Proteome of human MCF10A breast epithelial cells, parental and PIK3CA-mutant lines (rows 1–526 of 6315)

MCF10A is a non-tumorigenic human breast epithelial cell line. Lines carrying one copy of either of the two commonest activating PIK3CA hotspot mutations, E545K in the helical domain or H1047R in the kinase domain, were grown alongside the parental cells in medium without insulin and EGF. They were then exposed for 20 or 60 minutes to insulin, to the PI3Kα inhibitor alpelisib, to both, or to neither. This page pools all lines and conditions to show what the cells contain overall.

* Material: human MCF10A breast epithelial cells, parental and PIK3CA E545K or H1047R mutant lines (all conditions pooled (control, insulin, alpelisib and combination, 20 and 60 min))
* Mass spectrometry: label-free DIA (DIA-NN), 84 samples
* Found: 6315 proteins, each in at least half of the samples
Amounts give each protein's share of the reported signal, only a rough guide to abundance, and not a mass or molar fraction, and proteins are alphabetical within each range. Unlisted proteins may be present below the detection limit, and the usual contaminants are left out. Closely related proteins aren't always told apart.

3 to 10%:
gene name,protein name
ACTB,"Actin, cytoplasmic 1"
H2AC11/H2AC7/H2AC18/…,Histone H2A type 1
H4C1,Histone H4

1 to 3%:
gene,protein
ANXA2,Annexin A2
H2AC21,Histone H2A type 2-B
H2BC12/H2BC12L/H2BC5/…,Histone H2B type 1-K
H3C1/H3-3A/H3-4/…,Histone H3.1
KRT7,"Keratin, type II cytoskeletal 7"

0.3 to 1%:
symbol,protein
AHNAK,Neuroblast differentiation-associated protein AHNAK
ATP5F1A,"ATP synthase F(1) complex subunit alpha, mitochondrial"
EEF1A1,Elongation factor 1-alpha 1
H1-4,Histone H1.4
HNRNPA2B1,Heterogeneous nuclear ribonucleoproteins A2/B1
HSPD1,"60 kDa heat shock protein, mitochondrial"
HSPE1,"10 kDa heat shock protein, mitochondrial"
KRT18,"Keratin, type I cytoskeletal 18"
KRT8,"Keratin, type II cytoskeletal 8"
LGALS1,Galectin-1
LMNA,Prelamin-A/C
MDH2,"Malate dehydrogenase, mitochondrial"
NCL,Nucleolin
NPM1,Nucleophosmin
PLEC,Plectin
PSAP,Prosaposin
RPS27A,Ubiquitin-ribosomal protein eS31 fusion protein
S100A14,Protein S100-A14
S100A2,Protein S100-A2
S100A6,Protein S100-A6
SLC25A5,ADP/ATP translocase 2
SLC3A2,Amino acid transporter heavy chain SLC3A2
VDAC1,Non-selective voltage-gated ion channel VDAC1
YWHAE,14-3-3 protein epsilon

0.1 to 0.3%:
symbol,name
ACTN4,Alpha-actinin-4
ATP1A1,Sodium/potassium-transporting ATPase subunit alpha-1
ATP5F1B,"ATP synthase F(1) complex subunit beta, mitochondrial"
ATP5F1D,"ATP synthase F(1) complex subunit delta, mitochondrial"
ATP5MG,"ATP synthase F(0) complex subunit g, mitochondrial"
BSG,Basigin
C1QBP,"Complement component 1 Q subcomponent-binding protein, mitochondrial"
CALM1/CALM2/CALM3,Calmodulin-1
CALR,Calreticulin
CANX,Calnexin
CD59,CD59 glycoprotein
CFL1,Cofilin-1
CKMT1A,"Creatine kinase U-type, mitochondrial"
COX4I1,"Cytochrome c oxidase subunit 4 isoform 1, mitochondrial"
COX5B,"Cytochrome c oxidase subunit 5B, mitochondrial"
CS,"Citrate synthase, mitochondrial"
CSRP1,Cysteine and glycine-rich protein 1
CTSD,Cathepsin D
DDX17,Probable ATP-dependent RNA helicase DDX17
DDX39B,Spliceosome RNA helicase DDX39B
ENO1,Alpha-enolase
FBL,rRNA 2'-O-methyltransferase fibrillarin
FLNB,Filamin-B
GAPDH,Glyceraldehyde-3-phosphate dehydrogenase
GLUD1,"Glutamate dehydrogenase 1, mitochondrial"
GNB2,Guanine nucleotide-binding protein G(I)/G(S)/G(T) subunit beta-2
GOT2,"Aspartate aminotransferase, mitochondrial"
GSTP1,Glutathione S-transferase P
H1-2,Histone H1.2
H1-5,Histone H1.5
H2AZ1/H2AZ2,Histone H2A.Z
HADHA,"Trifunctional enzyme subunit alpha, mitochondrial"
HADHB,"Trifunctional enzyme subunit beta, mitochondrial"
HNRNPA1,Heterogeneous nuclear ribonucleoprotein A1
HNRNPA3,Heterogeneous nuclear ribonucleoprotein A3
HNRNPC,Heterogeneous nuclear ribonucleoproteins C1/C2
HNRNPD,Heterogeneous nuclear ribonucleoprotein D0
HNRNPH1,Heterogeneous nuclear ribonucleoprotein H
HNRNPK,Heterogeneous nuclear ribonucleoprotein K
HNRNPM,Heterogeneous nuclear ribonucleoprotein M
HNRNPU,Heterogeneous nuclear ribonucleoprotein U
HSP90AB1,Heat shock protein HSP 90-beta
HSP90B1,Endoplasmin
HSPA1A/HSPA1B,Heat shock 70 kDa protein 1A
HSPA5,Endoplasmic reticulum chaperone BiP
HSPA8,Heat shock cognate 71 kDa protein
HSPA9,"Stress-70 protein, mitochondrial"
HSPB1,Heat shock protein beta-1
JUP,Junction plakoglobin
LDHA,L-lactate dehydrogenase A chain
LGALS3,Galectin-3
LMNB1,Lamin-B1
MACROH2A1,Core histone macro-H2A.1
MT-CO2,Cytochrome c oxidase subunit 2
NAT10,RNA cytidine acetyltransferase
NME1,Nucleoside diphosphate kinase A
P4HB,Protein disulfide-isomerase
PDIA3,Protein disulfide-isomerase A3
PHB1,Prohibitin 1
PHB2,Prohibitin-2
PKM,Pyruvate kinase PKM
PMPCB,Mitochondrial-processing peptidase subunit beta
PPIA,Peptidyl-prolyl cis-trans isomerase A
PPIB,Peptidyl-prolyl cis-trans isomerase B
PRDX1,Peroxiredoxin-1
PRDX3,"Thioredoxin-dependent peroxide reductase, mitochondrial"
PSMD8,26S proteasome non-ATPase regulatory subunit 8
PTGES,Prostaglandin E synthase
PTMA,Prothymosin alpha
RAB10,Ras-related protein Rab-10
RAN,GTP-binding nuclear protein Ran
RPL10A,Large ribosomal subunit protein uL1
RPL12,Large ribosomal subunit protein uL11
RPL14,Large ribosomal subunit protein eL14
RPL18,Large ribosomal subunit protein eL18
RPL22,Large ribosomal subunit protein eL22
RPL23A,Large ribosomal subunit protein uL23
RPL27A,Large ribosomal subunit protein uL15
RPL5,Large ribosomal subunit protein uL18
RPL6,Large ribosomal subunit protein eL6
RPS13,Small ribosomal subunit protein uS15
RPS26,Small ribosomal subunit protein eS26
RPS28,Small ribosomal subunit protein eS28
RPS3,Small ribosomal subunit protein uS3
RPS6,Small ribosomal subunit protein eS6
RPS8,Small ribosomal subunit protein eS8
RPS9,Small ribosomal subunit protein uS4
RPSA,Small ribosomal subunit protein uS2
RTN4,Reticulon-4
S100A10,Protein S100-A10
S100A11,Protein S100-A11
S100A16,Protein S100-A16
SDC1,Syndecan-1
SFPQ,"Splicing factor, proline- and glutamine-rich"
SHMT2,"Serine hydroxymethyltransferase, mitochondrial"
SLC25A3,Solute carrier family 25 member 3
SLC25A6,ADP/ATP translocase 3
SLC7A5,Large neutral amino acids transporter small subunit 1
SRSF6,Serine/arginine-rich splicing factor 6
SSBP1,"Single-stranded DNA-binding protein, mitochondrial"
STOM,Stomatin
TUBA1C,Tubulin alpha-1C chain
TUBB,Tubulin beta chain
TUBB4B,Tubulin beta-4B chain
UQCRFS1,"Cytochrome b-c1 complex subunit Rieske, mitochondrial"
VDAC2,Non-selective voltage-gated ion channel VDAC2
YWHAZ,14-3-3 protein zeta/delta

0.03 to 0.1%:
gene,name
ACAA2,"3-ketoacyl-CoA thiolase, mitochondrial"
ACADM,"Medium-chain specific acyl-CoA dehydrogenase, mitochondrial"
ACAT1,"Acetyl-CoA acetyltransferase, mitochondrial"
ACO2,"Aconitate hydratase, mitochondrial"
ACSL1,Long-chain-fatty-acid--CoA ligase 1
ACTN1,Alpha-actinin-1
ACTR3,Actin-related protein 3
AGPAT3,1-acyl-sn-glycerol-3-phosphate acyltransferase gamma
AHNAK2,Protein AHNAK2
AK2,"Adenylate kinase 2, mitochondrial"
AK3,"GTP:AMP phosphotransferase AK3, mitochondrial"
ALDH3A2,Aldehyde dehydrogenase family 3 member A2
ALDH7A1,Alpha-aminoadipic semialdehyde dehydrogenase
ALDOA,Fructose-bisphosphate aldolase A
ALYREF,THO complex subunit 4
ANPEP,Aminopeptidase N
ANXA1,Annexin A1
API5,Apoptosis inhibitor 5
APMAP,Adipocyte plasma membrane-associated protein
ARF1,ADP-ribosylation factor 1
ARF5,ADP-ribosylation factor 5
ARPC4,Actin-related protein 2/3 complex subunit 4
ARPC5,Actin-related protein 2/3 complex subunit 5
ATP1B1,Sodium/potassium-transporting ATPase subunit beta-1
ATP1B3,Sodium/potassium-transporting ATPase subunit beta-3
ATP2A2,Sarcoplasmic/endoplasmic reticulum calcium ATPase 2
ATP5F1C,"ATP synthase F(1) complex subunit gamma, mitochondrial"
ATP5ME,"ATP synthase F(0) complex subunit e, mitochondrial"
ATP5MF,"ATP synthase F(0) complex subunit f, mitochondrial"
ATP5PB,"ATP synthase peripheral stalk subunit b, mitochondrial"
ATP5PD,"ATP synthase peripheral stalk subunit d, mitochondrial"
ATP5PF,"ATP synthase peripheral stalk subunit F6, mitochondrial"
ATP5PO,"ATP synthase peripheral stalk subunit OSCP, mitochondrial"
BANF1,Barrier-to-autointegration factor
BCAP31,B-cell receptor-associated protein 31
CAPZA1,F-actin-capping protein subunit alpha-1
CAPZB,F-actin-capping protein subunit beta
CAV1,Caveolin-1
CAVIN1,Caveolae-associated protein 1
CCT2,T-complex protein 1 subunit beta
CCT3,T-complex protein 1 subunit gamma
CCT4,T-complex protein 1 subunit delta
CCT5,T-complex protein 1 subunit epsilon
CCT6A,T-complex protein 1 subunit zeta
CCT7,T-complex protein 1 subunit eta
CCT8,T-complex protein 1 subunit theta
CD151,CD151 antigen
CD44,CD44 antigen
CD9,CD9 antigen
CDH1,Cadherin-1
CLIC1,Chloride intracellular channel protein 1
CLTB,Clathrin light chain B
CLTC,Clathrin heavy chain 1
COX5A,"Cytochrome c oxidase subunit 5A, mitochondrial"
COX6B1,Cytochrome c oxidase subunit 6B1
COX6C,Cytochrome c oxidase subunit 6C
COX7A2,"Cytochrome c oxidase subunit 7A2, mitochondrial"
CSE1L,Exportin-2
CTNNA1,Catenin alpha-1
CTNND1,Catenin delta-1
CTSB,Cathepsin B
CTSC,Dipeptidyl peptidase 1
CTTN,Src substrate cortactin
CYB5R1,NADH-cytochrome b5 reductase 1
CYB5R3,NADH-cytochrome b5 reductase 3
CYC1,"Cytochrome c1, heme protein, mitochondrial"
CYCS,Cytochrome c
DAD1,Dolichyl-diphosphooligosaccharide--protein glycosyltransferase subunit DAD1
DDX21,Nucleolar RNA helicase 2
DDX3X,ATP-dependent RNA helicase DDX3X
DDX5,Probable ATP-dependent RNA helicase DDX5
DECR1,"2,4-dienoyl-CoA reductase [(3E)-enoyl-CoA-producing], mitochondrial"
DHCR7,7-dehydrocholesterol reductase
DHX9,ATP-dependent RNA helicase A
DKC1,H/ACA ribonucleoprotein complex subunit DKC1
DLAT,"Dihydrolipoyllysine-residue acetyltransferase component of pyruvate dehydrogenase complex, mitochondrial"
DLD,"Dihydrolipoyl dehydrogenase, mitochondrial"
DLST,"Dihydrolipoyllysine-residue succinyltransferase component of 2-oxoglutarate dehydrogenase complex, mitochondrial"
DSG2,Desmoglein-2
DSG3,Desmoglein-3
DSP,Desmoplakin
DYNC1H1,Cytoplasmic dynein 1 heavy chain 1
ECH1,"Delta(3,5)-Delta(2,4)-dienoyl-CoA isomerase, mitochondrial"
ECHS1,"Enoyl-CoA hydratase, mitochondrial"
ECI1,"Enoyl-CoA delta isomerase 1, mitochondrial"
EEF1D,Elongation factor 1-delta
EEF1G,Elongation factor 1-gamma
EEF2,Elongation factor 2
EHD2,EH domain-containing protein 2
EIF3A,Eukaryotic translation initiation factor 3 subunit A
EIF4A1,Eukaryotic initiation factor 4A-I
EIF4E,Eukaryotic translation initiation factor 4E
EIF5A,Eukaryotic translation initiation factor 5A-1
EPPK1,Epiplakin
EPRS1,Bifunctional glutamate/proline--tRNA ligase
ESF1,ESF1 homolog
ETFA,"Electron transfer flavoprotein subunit alpha, mitochondrial"
ETFB,Electron transfer flavoprotein subunit beta
ETHE1,"Persulfide dioxygenase ETHE1, mitochondrial"
EWSR1,RNA-binding protein EWS
F11R,Junctional adhesion molecule A
FABP5,Fatty acid-binding protein 5
FAU,Ubiquitin-like FUBI-ribosomal protein eS30 fusion protein
FH,"Fumarate hydratase, mitochondrial"
FLNA,Filamin-A
FUBP3,Far upstream element-binding protein 3
FUS,RNA-binding protein FUS
GANAB,Neutral alpha-glucosidase AB
GM2A,Ganglioside GM2 activator
GNAI2,Guanine nucleotide-binding protein G(i) subunit alpha-2
GNAI3,Guanine nucleotide-binding protein G(i) subunit alpha-3
GNB1,Guanine nucleotide-binding protein G(I)/G(S)/G(T) subunit beta-1
GNG12,Guanine nucleotide-binding protein G(I)/G(S)/G(O) subunit gamma-12
GPI,Glucose-6-phosphate isomerase
GRPEL1,"GrpE protein homolog 1, mitochondrial"
HADH,"Hydroxyacyl-coenzyme A dehydrogenase, mitochondrial"
HARS2,"Histidine--tRNA ligase, mitochondrial"
HDAC1,Histone deacetylase 1
HDGF,Hepatoma-derived growth factor
HIGD1A,"HIG1 domain family member 1A, mitochondrial"
HINT1,Adenosine 5'-monophosphoramidase HINT1
HK1,Hexokinase-1
HLA-A,"HLA class I histocompatibility antigen, A alpha chain"
HMGA1,High mobility group protein HMG-I/HMG-Y
HNRNPA0,Heterogeneous nuclear ribonucleoprotein A0
HNRNPAB,Heterogeneous nuclear ribonucleoprotein A/B
HNRNPDL,Heterogeneous nuclear ribonucleoprotein D-like
HNRNPF,Heterogeneous nuclear ribonucleoprotein F
HNRNPH3,Heterogeneous nuclear ribonucleoprotein H3
HNRNPL,Heterogeneous nuclear ribonucleoprotein L
HNRNPR,Heterogeneous nuclear ribonucleoprotein R
HRAS,GTPase HRas
HSD17B10,3-hydroxyacyl-CoA dehydrogenase type-2
HSD17B4,Peroxisomal multifunctional enzyme type 2
HSP90AA1,Heat shock protein HSP 90-alpha
IARS2,"Isoleucine--tRNA ligase, mitochondrial"
IDH2,"Isocitrate dehydrogenase [NADP], mitochondrial"
IDH3A,"Isocitrate dehydrogenase [NAD] subunit alpha, mitochondrial"
ILF2,Interleukin enhancer-binding factor 2
ILF3,Interleukin enhancer-binding factor 3
IMMT,MICOS complex subunit MIC60
IQGAP1,Ras GTPase-activating-like protein IQGAP1
ITGA6,Integrin alpha-6
ITGB1,Integrin beta-1
ITGB4,Integrin beta-4
ITGB6,Integrin beta-6
KATNAL2,Katanin p60 ATPase-containing subunit A-like 2
KHDRBS1,"KH domain-containing, RNA-binding, signal transduction-associated protein 1"
LAD1,Ladinin-1
LAMP1,Lysosome-associated membrane glycoprotein 1
LAMP2,Lysosome-associated membrane glycoprotein 2
LARP1,La-related protein 1
LDHB,L-lactate dehydrogenase B chain
LETM1,Mitochondrial proton/calcium exchanger protein
LMAN2,Vesicular integral-membrane protein VIP36
LMNB2,Lamin-B2
LRPPRC,"Leucine-rich PPR motif-containing protein, mitochondrial"
LRRC59,Leucine-rich repeat-containing protein 59
MAL2,Protein MAL2
MAP2K1,Dual specificity mitogen-activated protein kinase kinase 1
MATR3,Matrin-3
MCM3,DNA replication licensing factor MCM3
MIF,Macrophage migration inhibitory factor
MRPL12,Large ribosomal subunit protein bL12m
MSN,Moesin
MTDH,Protein LYRIC
MUC1,Mucin-1
MYH9,Myosin-9
MYL6,Myosin light polypeptide 6
MYO1B,Unconventional myosin-Ib
MYOF,Myoferlin
NACA,"Nascent polypeptide-associated complex subunit alpha, muscle-specific form"
NDUFA10,"NADH dehydrogenase [ubiquinone] 1 alpha subcomplex subunit 10, mitochondrial"
NDUFA13,NADH dehydrogenase [ubiquinone] 1 alpha subcomplex subunit 13
NDUFA4,Cytochrome c oxidase subunit NDUFA4
NDUFA9,"NADH dehydrogenase [ubiquinone] 1 alpha subcomplex subunit 9, mitochondrial"
NDUFB1,NADH dehydrogenase [ubiquinone] 1 beta subcomplex subunit 1
NDUFC2,NADH dehydrogenase [ubiquinone] 1 subunit C2
NDUFS1,"NADH-ubiquinone oxidoreductase 75 kDa subunit, mitochondrial"
NDUFS2,"NADH dehydrogenase [ubiquinone] iron-sulfur protein 2, mitochondrial"
NDUFS3,"NADH dehydrogenase [ubiquinone] iron-sulfur protein 3, mitochondrial"
NDUFS5,NADH dehydrogenase [ubiquinone] iron-sulfur protein 5
NDUFV2,"NADH dehydrogenase [ubiquinone] flavoprotein 2, mitochondrial"
NME2P1,Putative nucleoside diphosphate kinase
NONO,Non-POU domain-containing octamer-binding protein
NOP56,Nucleolar protein 56
NPC2,NPC intracellular cholesterol transporter 2
NSDHL,"Sterol-4-alpha-carboxylate 3-dehydrogenase, decarboxylating"
OAT,"Ornithine aminotransferase, mitochondrial"
OGDH,2-oxoglutarate dehydrogenase complex component E1
PA2G4,Proliferation-associated protein 2G4
PARP1,Poly [ADP-ribose] polymerase 1
PCBP1,Poly(rC)-binding protein 1
PCBP2,Poly(rC)-binding protein 2
PDCD11,Protein RRP5 homolog
PDHA1,"Pyruvate dehydrogenase E1 component subunit alpha, somatic form, mitochondrial"
PDHB,"Pyruvate dehydrogenase E1 component subunit beta, mitochondrial"
PDIA4,Protein disulfide-isomerase A4
PDIA6,Protein disulfide-isomerase A6
PFN1,Profilin-1
PGK1,Phosphoglycerate kinase 1
PGRMC1,Membrane-associated progesterone receptor component 1
PKP3,Plakophilin-3
PLP2,Proteolipid protein 2
PLS3,Plastin-3
POLR2B,DNA-directed RNA polymerase II subunit RPB2
PPA1,Inorganic pyrophosphatase
PPL,Periplakin
PPP1CA,Serine/threonine-protein phosphatase PP1-alpha catalytic subunit
PRDX5,"Peroxiredoxin-5, mitochondrial"
PRDX6,Peroxiredoxin-6
PRKCSH,Glucosidase 2 subunit beta
PRKDC,DNA-dependent protein kinase catalytic subunit
PRPF19,Pre-mRNA-processing factor 19
PSMA1,Proteasome subunit alpha type-1
PTBP1,Polypyrimidine tract-binding protein 1
PTGES2,Prostaglandin E synthase 2
PYGB,"Glycogen phosphorylase, brain form"
RAB11B,Ras-related protein Rab-11B
RAB14,Ras-related protein Rab-14
RAB1A,Ras-related protein Rab-1A
RAB35,Ras-related protein Rab-35
RAB5C,Ras-related protein Rab-5C
RAB7A,Ras-related protein Rab-7a
RAC1,Ras-related C3 botulinum toxin substrate 1
RACK1,Small ribosomal subunit protein RACK1
RAP1A,Ras-related protein Rap-1A
RARS1,"Arginine--tRNA ligase, cytoplasmic"
RBMX,"RNA-binding motif protein, X chromosome"
RCC1,Regulator of chromosome condensation
REPS1,RalBP1-associated Eps domain-containing protein 1
RHOA,Transforming protein RhoA
RPF2,Ribosome production factor 2 homolog
RPL10,Large ribosomal subunit protein uL16
RPL11,Large ribosomal subunit protein uL5
RPL13,Large ribosomal subunit protein eL13
RPL13A,Large ribosomal subunit protein uL13
RPL15,Large ribosomal subunit protein eL15
RPL17,Large ribosomal subunit protein uL22
RPL18A,Large ribosomal subunit protein eL20
RPL19,Large ribosomal subunit protein eL19
RPL21,Large ribosomal subunit protein eL21
RPL23,Large ribosomal subunit protein uL14
RPL24,Large ribosomal subunit protein eL24
RPL26,Large ribosomal subunit protein uL24
RPL27,Large ribosomal subunit protein eL27
RPL28,Large ribosomal subunit protein eL28
RPL29,Large ribosomal subunit protein eL29
RPL3,Large ribosomal subunit protein uL3
RPL30,Large ribosomal subunit protein eL30
RPL31,Large ribosomal subunit protein eL31
RPL32,Large ribosomal subunit protein eL32
RPL35,Large ribosomal subunit protein uL29
RPL35A,Large ribosomal subunit protein eL33
RPL36,Large ribosomal subunit protein eL36
RPL36A,Large ribosomal subunit protein eL42
RPL38,Large ribosomal subunit protein eL38
RPL4,Large ribosomal subunit protein uL4
RPL7,Large ribosomal subunit protein uL30
RPL7A,Large ribosomal subunit protein eL8
RPL8,Large ribosomal subunit protein uL2
RPL9,Large ribosomal subunit protein uL6
RPLP0,Large ribosomal subunit protein uL10
RPLP2,Large ribosomal subunit protein P2
RPN1,Dolichyl-diphosphooligosaccharide--protein glycosyltransferase subunit 1
RPN2,Dolichyl-diphosphooligosaccharide--protein glycosyltransferase subunit 2
RPS11,Small ribosomal subunit protein uS17
RPS12,Small ribosomal subunit protein eS12
RPS14,Small ribosomal subunit protein uS11
RPS15A,Small ribosomal subunit protein uS8
RPS16,Small ribosomal subunit protein uS9
RPS17,Small ribosomal subunit protein eS17
RPS18,Small ribosomal subunit protein uS13
RPS19,Small ribosomal subunit protein eS19
RPS2,Small ribosomal subunit protein uS5
RPS20,Small ribosomal subunit protein uS10
RPS21,Small ribosomal subunit protein eS21
RPS25,Small ribosomal subunit protein eS25
RPS27,Small ribosomal subunit protein eS27
RPS3A,Small ribosomal subunit protein eS1
RPS4X,"Small ribosomal subunit protein eS4, X isoform"
RPS5,Small ribosomal subunit protein uS7
RPS7,Small ribosomal subunit protein eS7
RRS1,Ribosome biogenesis regulatory protein homolog
RSL1D1,Ribosomal L1 domain-containing protein 1
RUVBL2,RuvB-like 2
S100P,Protein S100-P
SARNP,SAP domain-containing ribonucleoprotein
SCP2,Sterol carrier protein 2
SCYL2,SCY1-like protein 2
SDHA,"Succinate dehydrogenase [ubiquinone] flavoprotein subunit, mitochondrial"
SEC61A1,Protein transport protein Sec61 subunit alpha isoform 1
SEC61B,Protein transport protein Sec61 subunit beta
SEPTIN9,Septin-9
SERPINB5,Serpin B5
SERPINH1,Serpin H1
SET,Protein SET
SFN,14-3-3 protein sigma
SFXN1,Sideroflexin-1
SIPA1,Signal-induced proliferation-associated protein 1
SLC16A1,Monocarboxylate transporter 1
SLC16A3,Monocarboxylate transporter 4
SLC1A5,Neutral amino acid transporter B(0)
SLC25A24,Mitochondrial adenyl nucleotide antiporter SLC25A24
SLC35F6,Solute carrier family 35 member F6
SLPI,Antileukoproteinase
SND1,Staphylococcal nuclease domain-containing protein 1
SNRNP70,U1 small nuclear ribonucleoprotein 70 kDa
SNRPB,Small nuclear ribonucleoprotein-associated proteins B and B'
SNRPD2,Small nuclear ribonucleoprotein Sm D2
SNRPD3,Small nuclear ribonucleoprotein Sm D3
SNRPGP15,Putative small nuclear ribonucleoprotein G-like protein 15
SNU13,NHP2-like protein 1
SOD2,"Superoxide dismutase [Mn], mitochondrial"
SPTAN1,"Spectrin alpha chain, non-erythrocytic 1"
SQOR,"Sulfide:quinone oxidoreductase, mitochondrial"
SRRM2,Serine/arginine repetitive matrix protein 2
SRSF1,Serine/arginine-rich splicing factor 1
SRSF2,Serine/arginine-rich splicing factor 2
SRSF3,Serine/arginine-rich splicing factor 3
SRSF7,Serine/arginine-rich splicing factor 7
SSR1,Translocon-associated protein subunit alpha
STOML2,"Stomatin-like protein 2, mitochondrial"
STRBP,Spermatid perinuclear RNA-binding protein
STT3A,Dolichyl-diphosphooligosaccharide--protein glycosyltransferase subunit STT3A
SUCLA2,"Succinate--CoA ligase [ADP-forming] subunit beta, mitochondrial"
SUCLG1,"Succinate--CoA ligase [ADP/GDP-forming] subunit alpha, mitochondrial"
SUMO1,Small ubiquitin-related modifier 1
SYMPK,Symplekin
SYNCRIP,Heterogeneous nuclear ribonucleoprotein Q
TACSTD2,Tumor-associated calcium signal transducer 2
TAGLN2,Transgelin-2
TANC2,Protein TANC2
TCOF1,Treacle protein
TCP1,T-complex protein 1 subunit alpha
TECR,Very-long-chain enoyl-CoA reductase
TIMM8A,Mitochondrial import inner membrane translocase subunit Tim8 A
TIMM9,Mitochondrial import inner membrane translocase subunit Tim9
TKT,Transketolase
TMED10,Transmembrane emp24 domain-containing protein 10
TMED9,Transmembrane emp24 domain-containing protein 9
TMEM109,Voltage-gated monoatomic cation channel TMEM109
TMEM43,Transmembrane protein 43
TMPO,"Lamina-associated polypeptide 2, isoform alpha"
TMT1A,Thiol S-methyltransferase TMT1A
TOMM20,Mitochondrial import receptor subunit TOM20 homolog
TOMM22,Mitochondrial import receptor subunit TOM22 homolog
TOMM40,Mitochondrial import receptor subunit TOM40 homolog
TOMM5,Mitochondrial import receptor subunit TOM5 homolog
TOMM6,Mitochondrial import receptor subunit TOM6 homolog
TOP1,DNA topoisomerase 1
TPI1,Triosephosphate isomerase
TPM3,Tropomyosin alpha-3 chain
TPM4,Tropomyosin alpha-4 chain
TRAP1,"Heat shock protein 75 kDa, mitochondrial"
TRIM28,Transcription intermediary factor 1-beta
TRIM29,Tripartite motif-containing protein 29
TSPO,Translocator protein
TUBA4A,Tubulin alpha-4A chain
TUFM,"Elongation factor Tu, mitochondrial"
TXN,Thioredoxin
U2AF1,Splicing factor U2AF 35 kDa subunit
U2AF2,Splicing factor U2AF 65 kDa subunit
UBAP2L,Ubiquitin-associated protein 2-like
UQCRC1,"Cytochrome b-c1 complex subunit 1, mitochondrial"
UQCRC2,"Cytochrome b-c1 complex subunit 2, mitochondrial"
UQCRH,"Cytochrome b-c1 complex subunit 6, mitochondrial"
UQCRQ,Cytochrome b-c1 complex subunit 8
VAMP8,Vesicle-associated membrane protein 8
VAT1,Synaptic vesicle membrane protein VAT-1 homolog
VCP,Transitional endoplasmic reticulum ATPase
VDAC3,Non-selective voltage-gated ion channel VDAC3
VIM,Vimentin
WDR82,WD repeat-containing protein 82
XRCC5,X-ray repair cross-complementing protein 5
XRCC6,X-ray repair cross-complementing protein 6
YBX1,Y-box-binding protein 1
YWHAB,14-3-3 protein beta/alpha
YWHAG,14-3-3 protein gamma
YWHAQ,14-3-3 protein theta
ZNF185,Zinc finger protein 185

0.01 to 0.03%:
gene,description
ARL6IP5,PRA1 family protein 3
EBP,"3-beta-hydroxysteroid-Delta(8),Delta(7)-isomerase"
FASN,Fatty acid synthase
GSTK1,Glutathione S-transferase kappa 1
RPS15,Small ribosomal subunit protein uS19
TALDO1,Transaldolase

Histones and cytoplasmic actin lead the list, followed by the simple-epithelial keratins 7, 8 and 18, annexin A2 and several S100 proteins (S100A14, S100A6, S100A2, S100A16 and S100A10). Mitochondrial proteins such as ATP synthase subunits, the HSPD1–HSPE1 chaperonin and VDAC1 also rank high. The cell lines and short treatments are combined, so differences between them cannot be seen here. All lines derive from one donor, so the replicates are repeat cultures, not separate individuals.